## RNMT (mRNA cap guanine-N7 methyltransferase), Bos taurus

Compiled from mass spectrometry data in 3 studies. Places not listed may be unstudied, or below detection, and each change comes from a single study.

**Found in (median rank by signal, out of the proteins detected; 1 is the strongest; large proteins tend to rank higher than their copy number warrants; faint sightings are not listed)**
submandibular gland: rank 1400 of 3100 (1 study)
anterior pituitary: rank 2000 of 3800 (1 study)
granulosa cells: rank 2600 of 4100 (1 study)